# mrpl-34 (Mitochondrial Ribosomal Protein, Large) in Caenorhabditis elegans

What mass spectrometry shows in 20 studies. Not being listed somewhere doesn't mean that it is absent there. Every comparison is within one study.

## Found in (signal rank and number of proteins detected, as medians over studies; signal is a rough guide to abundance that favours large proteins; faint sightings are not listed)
* adult worm  no. 820 of 2100 (1 study)
* young adult  no. 1600 of 5200 (2 studies, 940 to 2200)
* larva  no. 1400 of 3300 (1 study)
* gonad  no. 1300 of 2500 (1 study)
* whole animal  no. 1800 of 5000 (3 studies, 1600 to 1900)
* whole organism  no. 1800 of 4100 (6 studies, 470 to 3700)
* whole body  no. 2000 of 5100 (4 studies, 1500 to 3200)
* dauer larva  no. 1800 of 3100 (1 study)

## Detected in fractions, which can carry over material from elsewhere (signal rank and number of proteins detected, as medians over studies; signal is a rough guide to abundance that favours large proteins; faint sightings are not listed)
* whole animal, polysomes  no. 320 of 2900 (1 study)
* whole animal, insoluble fraction  no. 1200 of 3900 (1 study)

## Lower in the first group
* single whole adult Caenorhabditis elegans worms | adult day 10 vs adult day 1 | 3.4-fold (n=10)
* single whole adult Caenorhabditis elegans worms | adult day 5 vs adult day 1 | 1.9-fold (n=11)
* single whole adult Caenorhabditis elegans worms | adult day 10 vs adult day 5 | 1.8-fold (n=10)
* whole L1 larvae of Caenorhabditis elegans lin-52(n771) mutants | UV-B (60 mJ/cm2, 6 h) vs mock treatment | 1.5-fold (n=5)
* insoluble protein aggregates from Caenorhabditis elegans | day 6 vs day 0, wild type | 2.1-fold (n=3)
* whole Caenorhabditis elegans worms | ufd-3 mutant vs wild type | 1.9-fold (n=3)
* whole adult Caenorhabditis elegans worms fed E. coli HT115 | tif-1A RNAi vs control RNAi at adult day 12 | 2.4-fold (n=5)

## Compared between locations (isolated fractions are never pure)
* Caenorhabditis elegans | gonad vs intestine, single-worm tissue | 2.5-fold higher (n=6)